# SYT1, Arf guanine nucleotide exchange factor SYT1, Saccharomyces cerevisiae

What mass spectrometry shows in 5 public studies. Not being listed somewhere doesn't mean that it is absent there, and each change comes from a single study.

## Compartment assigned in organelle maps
• golgi apparatus (UniProt gives cytoplasm)	yeast cells

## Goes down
• desiccated and rehydrated soluble fraction vs total lysate [clarified lysate of Saccharomyces cerevisiae BY4742 cells from log-phase culture]: 1.6x (n=3)

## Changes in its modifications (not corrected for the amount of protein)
• S147 phosphorylation (Q06836): nitrogen starvation vs exponential growth, wild type [Saccharomyces cerevisiae wild-type cells grown in synthetic dextrose complete medium]: 2.3x higher (n=6)
• S148 phosphorylation (Q06836): nitrogen starvation vs exponential growth, wild type [Saccharomyces cerevisiae wild-type cells grown in synthetic dextrose complete medium]: 1.9x higher (n=6)
• S354 phosphorylation (Q06836): nitrogen starvation vs exponential growth, wild type [Saccharomyces cerevisiae wild-type cells grown in synthetic dextrose complete medium]: 1.6x higher (n=6)
• S356 phosphorylation (Q06836): starvation vs exponential growth [Saccharomyces cerevisiae BY4741 cells]: 3x lower (n=2)
• S395 phosphorylation (Q06836): nitrogen starvation vs exponential growth, wild type [Saccharomyces cerevisiae wild-type cells grown in synthetic dextrose complete medium]: 2x higher (n=6)
• S405 phosphorylation (Q06836): rapamycin for 1 h vs untreated, in npr1 deletion cells [Saccharomyces cerevisiae cells grown in synthetic dextrose complete medium]: 2.1x lower (n=3)
• S428 phosphorylation (Q06836): nitrogen starvation vs exponential growth, wild type [Saccharomyces cerevisiae wild-type cells grown in synthetic dextrose complete medium]: 1.9x lower (n=6)
• T277 phosphorylation (Q06836): starvation vs exponential growth [Saccharomyces cerevisiae BY4741 cells]: 3.5x lower (n=2)
• T388 phosphorylation (Q06836): rapamycin for 1 h vs untreated, in npr1 deletion cells [Saccharomyces cerevisiae cells grown in synthetic dextrose complete medium]: 1.9x lower (n=3)